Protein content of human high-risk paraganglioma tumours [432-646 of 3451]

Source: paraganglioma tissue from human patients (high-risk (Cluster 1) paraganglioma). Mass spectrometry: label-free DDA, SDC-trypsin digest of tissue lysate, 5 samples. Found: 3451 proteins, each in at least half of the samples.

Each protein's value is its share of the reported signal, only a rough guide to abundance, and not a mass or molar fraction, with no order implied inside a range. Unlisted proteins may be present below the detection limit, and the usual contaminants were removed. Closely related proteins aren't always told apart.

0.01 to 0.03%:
{"gene name": "ACAA2", "description": "3-ketoacyl-CoA thiolase, mitochondrial"}
{"gene name": "ACADVL", "description": "Very long-chain specific acyl-CoA dehydrogenase, mitochondrial"}
{"gene name": "ACLY", "description": "ATP-citrate synthase"}
{"gene name": "ACTR2", "description": "Actin-related protein 2"}
{"gene name": "ADH5", "description": "Alcohol dehydrogenase class-3"}
{"gene name": "AGT", "description": "Angiotensinogen"}
{"gene name": "AHCY", "description": "Adenosylhomocysteinase"}
{"gene name": "ALCAM", "description": "CD166 antigen"}
{"gene name": "ALDH1A1", "description": "Aldehyde dehydrogenase 1A1"}
{"gene name": "ALDH7A1", "description": "Alpha-aminoadipic semialdehyde dehydrogenase"}
{"gene name": "ALDH9A1", "description": "4-trimethylaminobutyraldehyde dehydrogenase"}
{"gene name": "ANXA4", "description": "Annexin A4"}
{"gene name": "AP2A2", "description": "AP-2 complex subunit alpha-2"}
{"gene name": "APMAP", "description": "Adipocyte plasma membrane-associated protein"}
{"gene name": "ARCN1", "description": "Coatomer subunit delta"}
{"gene name": "ARPC1B", "description": "Actin-related protein 2/3 complex subunit 1B"}
{"gene name": "ARPC2", "description": "Actin-related protein 2/3 complex subunit 2"}
{"gene name": "ARPC4", "description": "Actin-related protein 2/3 complex subunit 4"}
{"gene name": "ATL3", "description": "Atlastin-3"}
{"gene name": "ATP5F1C", "description": "ATP synthase F(1) complex subunit gamma, mitochondrial"}
{"gene name": "ATP5PD", "description": "ATP synthase peripheral stalk subunit d, mitochondrial"}
{"gene name": "ATP6V0D1", "description": "V-type proton ATPase subunit d 1"}
{"gene name": "ATP6V1H", "description": "V-type proton ATPase subunit H"}
{"gene name": "BANF1", "description": "Barrier-to-autointegration factor"}
{"gene name": "BCAM", "description": "Basal cell adhesion molecule"}
{"gene name": "BLVRB", "description": "Flavin reductase (NADPH)"}
{"gene name": "CACNA2D1", "description": "Voltage-dependent calcium channel subunit alpha-2/delta-1"}
{"gene name": "CAPN1", "description": "Calpain-1 catalytic subunit"}
{"gene name": "CAPN2", "description": "Calpain-2 catalytic subunit"}
{"gene name": "CAPZB", "description": "F-actin-capping protein subunit beta"}
{"gene name": "CD81", "description": "CD81 antigen"}
{"gene name": "CKAP4", "description": "Cytoskeleton-associated protein 4"}
{"gene name": "CLIC4", "description": "Chloride intracellular channel protein 4"}
{"gene name": "CNDP2", "description": "Cytosolic non-specific dipeptidase"}
{"gene name": "COL15A1", "description": "Collagen alpha-1(XV) chain"}
{"gene name": "COL4A1", "description": "Collagen alpha-1(IV) chain"}
{"gene name": "COL4A2", "description": "Collagen alpha-2(IV) chain"}
{"gene name": "COPB2", "description": "Coatomer subunit beta'"}
{"gene name": "COPG1", "description": "Coatomer subunit gamma-1"}
{"gene name": "COX6B1", "description": "Cytochrome c oxidase subunit 6B1"}
{"gene name": "CRIP1", "description": "Cysteine-rich protein 1"}
{"gene name": "CRYZ", "description": "Quinone oxidoreductase"}
{"gene name": "CSE1L", "description": "Exportin-2"}
{"gene name": "CTNNA1", "description": "Catenin alpha-1"}
{"gene name": "CTSB", "description": "Cathepsin B"}
{"gene name": "CYB561", "description": "Transmembrane ascorbate-dependent reductase CYB561"}
{"gene name": "CYB5A", "description": "Cytochrome b5"}
{"gene name": "CYB5R1", "description": "NADH-cytochrome b5 reductase 1"}
{"gene name": "DARS1", "description": "Aspartate--tRNA ligase, cytoplasmic"}
{"gene name": "DBI", "description": "Acyl-CoA-binding protein"}
{"gene name": "DCXR", "description": "L-xylulose reductase"}
{"gene name": "DDB1", "description": "DNA damage-binding protein 1"}
{"gene name": "DDOST", "description": "Dolichyl-diphosphooligosaccharide--protein glycosyltransferase 48 kDa subunit"}
{"gene name": "DDX1", "description": "ATP-dependent RNA helicase DDX1"}
{"gene name": "DDX17", "description": "Probable ATP-dependent RNA helicase DDX17"}
{"gene name": "DLST", "description": "Dihydrolipoyllysine-residue succinyltransferase component of 2-oxoglutarate dehydrogenase complex, mitochondrial"}
{"gene name": "DNM1L", "description": "Dynamin-1-like protein"}
{"gene name": "DPP7", "description": "Dipeptidyl peptidase 2"}
{"gene name": "DPYSL5", "description": "Dihydropyrimidinase-related protein 5"}
{"gene name": "DYNC1LI2", "description": "Cytoplasmic dynein 1 light intermediate chain 2"}
{"gene name": "ECH1", "description": "Delta(3,5)-Delta(2,4)-dienoyl-CoA isomerase, mitochondrial"}
{"gene name": "EHD4", "description": "EH domain-containing protein 4"}
{"gene name": "EIF3A", "description": "Eukaryotic translation initiation factor 3 subunit A"}
{"gene name": "EIF4A2", "description": "Eukaryotic initiation factor 4A-II"}
{"gene name": "EPHX1", "description": "Epoxide hydrolase 1"}
{"gene name": "ERP29", "description": "Endoplasmic reticulum resident protein 29"}
{"gene name": "FARSA", "description": "Phenylalanine--tRNA ligase alpha subunit"}
{"gene name": "FARSB", "description": "Phenylalanine--tRNA ligase beta subunit"}
{"gene name": "FASN", "description": "Fatty acid synthase"}
{"gene name": "FKBP1A", "description": "Peptidyl-prolyl cis-trans isomerase FKBP1A"}
{"gene name": "FKBP2", "description": "Peptidyl-prolyl cis-trans isomerase FKBP2"}
{"gene name": "FLNB", "description": "Filamin-B"}
{"gene name": "FSCN1", "description": "Fascin"}
{"gene name": "GLG1", "description": "Golgi apparatus protein 1"}
{"gene name": "GNAO1", "description": "Guanine nucleotide-binding protein G(o) subunit alpha"}
{"gene name": "GRHPR", "description": "Glyoxylate reductase/hydroxypyruvate reductase"}
{"gene name": "GSTM2", "description": "Glutathione S-transferase Mu 2"}
{"gene name": "GSTM3", "description": "Glutathione S-transferase Mu 3"}
{"gene name": "H1-5", "description": "Histone H1.5"}
{"gene name": "H2AC20/H2AC18", "description": "Histone H2A type 2-C"}
{"gene name": "HACD3", "description": "Very-long-chain (3R)-3-hydroxyacyl-CoA dehydratase 3"}
{"gene name": "HBG2/HBG1", "description": "Hemoglobin subunit gamma-2"}
{"gene name": "HDGF", "description": "Hepatoma-derived growth factor"}
{"gene name": "HDLBP", "description": "Vigilin"}
{"gene name": "HLA-A", "description": "HLA class I histocompatibility antigen, A alpha chain"}
{"gene name": "HNRNPH1", "description": "Heterogeneous nuclear ribonucleoprotein H"}
{"gene name": "HNRNPUL2", "description": "Heterogeneous nuclear ribonucleoprotein U-like protein 2"}
{"gene name": "HP1BP3", "description": "Heterochromatin protein 1-binding protein 3"}
{"gene name": "HPRT1", "description": "Hypoxanthine-guanine phosphoribosyltransferase"}
{"gene name": "HRG", "description": "Histidine-rich glycoprotein"}
{"gene name": "HSPA6/HSPA7", "description": "Heat shock 70 kDa protein 6"}
{"gene name": "HSPB6", "description": "Heat shock protein beta-6"}
{"gene name": "HUWE1", "description": "E3 ubiquitin-protein ligase HUWE1"}
{"gene name": "IARS1", "description": "Isoleucine--tRNA ligase, cytoplasmic"}
{"gene name": "IDH2", "description": "Isocitrate dehydrogenase [NADP], mitochondrial"}
{"gene name": "IGF2", "description": "Insulin-like growth factor 2"}
{"gene name": "IGHG4", "description": "Immunoglobulin heavy constant gamma 4"}
{"gene name": "IGHM", "description": "Immunoglobulin heavy constant mu"}
{"gene name": "IGLC3/IGLC2/IGLC6/…", "description": "Immunoglobulin lambda constant 3"}
{"gene name": "ILK", "description": "Scaffold protein ILK"}
{"gene name": "ITIH1", "description": "Inter-alpha-trypsin inhibitor heavy chain H1"}
{"gene name": "KHSRP", "description": "Far upstream element-binding protein 2"}
{"gene name": "KIF5B", "description": "Kinesin-1 heavy chain"}
{"gene name": "LANCL1", "description": "Glutathione S-transferase LANCL1"}
{"gene name": "LARS1", "description": "Leucine--tRNA ligase, cytoplasmic"}
{"gene name": "LASP1", "description": "LIM and SH3 domain protein 1"}
{"gene name": "LGALS3BP", "description": "Galectin-3-binding protein"}
{"gene name": "LMNB1", "description": "Lamin-B1"}
{"gene name": "LTA4H", "description": "Leukotriene A-4 hydrolase"}
{"gene name": "MAP2", "description": "Microtubule-associated protein 2"}
{"gene name": "MAPRE1", "description": "Microtubule-associated protein RP/EB family member 1"}
{"gene name": "MARS1", "description": "Methionine--tRNA ligase, cytoplasmic"}
{"gene name": "MCAM", "description": "Cell surface glycoprotein MUC18"}
{"gene name": "MTPN", "description": "Myotrophin"}
{"gene name": "MVP", "description": "Major vault protein"}
{"gene name": "MYLK", "description": "Myosin light chain kinase, smooth muscle"}
{"gene name": "NANS", "description": "N-acetylneuraminate-9-phosphate synthase"}
{"gene name": "NAPA", "description": "Alpha-soluble NSF attachment protein"}
{"gene name": "NCAM1", "description": "Neural cell adhesion molecule 1"}
{"gene name": "NDUFAB1", "description": "Acyl carrier protein, mitochondrial"}
{"gene name": "NIPSNAP2", "description": "Protein NipSnap homolog 2"}
{"gene name": "NIPSNAP3A", "description": "Protein NipSnap homolog 3A"}
{"gene name": "NME2", "description": "Nucleoside diphosphate kinase B"}
{"gene name": "NONO", "description": "Non-POU domain-containing octamer-binding protein"}
{"gene name": "NSF", "description": "Vesicle-fusing ATPase"}
{"gene name": "NT5DC2", "description": "5'-nucleotidase domain-containing protein 2"}
{"gene name": "NUCB2", "description": "Nucleobindin-2"}
{"gene name": "NUTF2", "description": "Nuclear transport factor 2"}
{"gene name": "OAT", "description": "Ornithine aminotransferase, mitochondrial"}
{"gene name": "OTUB1", "description": "Ubiquitin thioesterase OTUB1"}
{"gene name": "PA2G4", "description": "Proliferation-associated protein 2G4"}
{"gene name": "PABPC1", "description": "Polyadenylate-binding protein 1"}
{"gene name": "PCMT1", "description": "Protein-L-isoaspartate(D-aspartate) O-methyltransferase"}
{"gene name": "PCYOX1", "description": "Prenylcysteine oxidase 1"}
{"gene name": "PDCD6IP", "description": "Programmed cell death 6-interacting protein"}
{"gene name": "PDHA1", "description": "Pyruvate dehydrogenase E1 component subunit alpha, somatic form, mitochondrial"}
{"gene name": "PDHB", "description": "Pyruvate dehydrogenase E1 component subunit beta, mitochondrial"}
{"gene name": "PDLIM1", "description": "PDZ and LIM domain protein 1"}
{"gene name": "PFKM", "description": "ATP-dependent 6-phosphofructokinase, muscle type"}
{"gene name": "PGD", "description": "6-phosphogluconate dehydrogenase, decarboxylating"}
{"gene name": "PGLS", "description": "6-phosphogluconolactonase"}
{"gene name": "PGM1", "description": "Phosphoglucomutase-1"}
{"gene name": "PLS3", "description": "Plastin-3"}
{"gene name": "PRPF8", "description": "Pre-mRNA-processing-splicing factor 8"}
{"gene name": "PRPH", "description": "Peripherin"}
{"gene name": "PSMC4", "description": "26S proteasome regulatory subunit 6B"}
{"gene name": "PSMD1", "description": "26S proteasome non-ATPase regulatory subunit 1"}
{"gene name": "PSMD11", "description": "26S proteasome non-ATPase regulatory subunit 11"}
{"gene name": "PSMD2", "description": "26S proteasome non-ATPase regulatory subunit 2"}
{"gene name": "PTGES3", "description": "Prostaglandin E synthase 3"}
{"gene name": "RAB3A", "description": "Ras-related protein Rab-3A"}
{"gene name": "RAB5C", "description": "Ras-related protein Rab-5C"}
{"gene name": "RAB6B", "description": "Ras-related protein Rab-6B"}
{"gene name": "RAP1B/RAP1A/RAP1BL", "description": "Ras-related protein Rap-1b"}
{"gene name": "RARS1", "description": "Arginine--tRNA ligase, cytoplasmic"}
{"gene name": "RBMX", "description": "RNA-binding motif protein, X chromosome"}
{"gene name": "RHOA", "description": "Transforming protein RhoA"}
{"gene name": "RPL10A", "description": "Large ribosomal subunit protein uL1"}
{"gene name": "RPL12", "description": "Large ribosomal subunit protein uL11"}
{"gene name": "RPL13", "description": "Large ribosomal subunit protein eL13"}
{"gene name": "RPL18", "description": "Large ribosomal subunit protein eL18"}
{"gene name": "RPL23", "description": "Large ribosomal subunit protein uL14"}
{"gene name": "RPL30", "description": "Large ribosomal subunit protein eL30"}
{"gene name": "RPL7A", "description": "Large ribosomal subunit protein eL8"}
{"gene name": "RPL8", "description": "Large ribosomal subunit protein uL2"}
{"gene name": "RPL9", "description": "Large ribosomal subunit protein uL6"}
{"gene name": "RPS12", "description": "Small ribosomal subunit protein eS12"}
{"gene name": "RPS15A", "description": "Small ribosomal subunit protein uS8"}
{"gene name": "RPS17", "description": "Small ribosomal subunit protein eS17"}
{"gene name": "RPS3A", "description": "Small ribosomal subunit protein eS1"}
{"gene name": "RPS5", "description": "Small ribosomal subunit protein uS7"}
{"gene name": "RPS8", "description": "Small ribosomal subunit protein eS8"}
{"gene name": "RPS9", "description": "Small ribosomal subunit protein uS4"}
{"gene name": "RSU1", "description": "Ras suppressor protein 1"}
{"gene name": "RTCB", "description": "RNA-splicing ligase RtcB homolog"}
{"gene name": "SARS1", "description": "Serine--tRNA ligase, cytoplasmic"}
{"gene name": "SCG5", "description": "Neuroendocrine protein 7B2"}
{"gene name": "SCRN1", "description": "Secernin-1"}
{"gene name": "SEC13", "description": "Protein SEC13 homolog"}
{"gene name": "SEC23A", "description": "Protein transport protein Sec23A"}
{"gene name": "SEPTIN11", "description": "Septin-11"}
{"gene name": "SEPTIN9", "description": "Septin-9"}
{"gene name": "SERPINB6", "description": "Serpin B6"}
{"gene name": "SERPINF1", "description": "Pigment epithelium-derived factor"}
{"gene name": "SET/SETSIP", "description": "Protein SET"}
{"gene name": "SFXN1", "description": "Sideroflexin-1"}
{"gene name": "SH3BGRL", "description": "Adapter SH3BGRL"}
{"gene name": "SLC18A1", "description": "Chromaffin granule amine transporter"}
{"gene name": "SLC25A1", "description": "Tricarboxylate transport protein, mitochondrial"}
{"gene name": "SLC25A5", "description": "ADP/ATP translocase 2"}
{"gene name": "SNRNP200", "description": "U5 small nuclear ribonucleoprotein 200 kDa helicase"}
{"gene name": "SOD2", "description": "Superoxide dismutase [Mn], mitochondrial"}
{"gene name": "SSB", "description": "Lupus La protein"}
{"gene name": "ST13/ST13P5/ST13P4", "description": "Hsc70-interacting protein"}
{"gene name": "STOM", "description": "Stomatin"}
{"gene name": "SUCLA2", "description": "Succinate--CoA ligase [ADP-forming] subunit beta, mitochondrial"}
{"gene name": "SYNCRIP", "description": "Heterogeneous nuclear ribonucleoprotein Q"}
{"gene name": "TALDO1", "description": "Transaldolase"}
{"gene name": "TGFB1I1", "description": "Transforming growth factor beta-1-induced transcript 1 protein"}
{"gene name": "THY1", "description": "Thy-1 membrane glycoprotein"}
{"gene name": "TMED10", "description": "Transmembrane emp24 domain-containing protein 10"}
{"gene name": "TMED2", "description": "Transmembrane emp24 domain-containing protein 2"}
{"gene name": "TMT1A", "description": "Thiol S-methyltransferase TMT1A"}
{"gene name": "TPD52L2", "description": "Tumor protein D54"}
{"gene name": "TPM3", "description": "Tropomyosin alpha-3 chain"}
{"gene name": "TUBB6", "description": "Tubulin beta-6 chain"}
{"gene name": "TXNDC5", "description": "Thioredoxin domain-containing protein 5"}
{"gene name": "UBE2L3/UBE2L5", "description": "Ubiquitin-conjugating enzyme E2 L3"}
{"gene name": "UGP2", "description": "UTP--glucose-1-phosphate uridylyltransferase"}
{"gene name": "UQCRH/UQCRHL", "description": "Cytochrome b-c1 complex subunit 6, mitochondrial"}
{"gene name": "USO1", "description": "General vesicular transport factor p115"}
{"gene name": "USP14", "description": "Ubiquitin carboxyl-terminal hydrolase 14"}
{"gene name": "VWF", "description": "von Willebrand factor"}
{"gene name": "WARS1", "description": "Tryptophan--tRNA ligase, cytoplasmic"}
{"gene name": "ZYX", "description": "Zyxin"}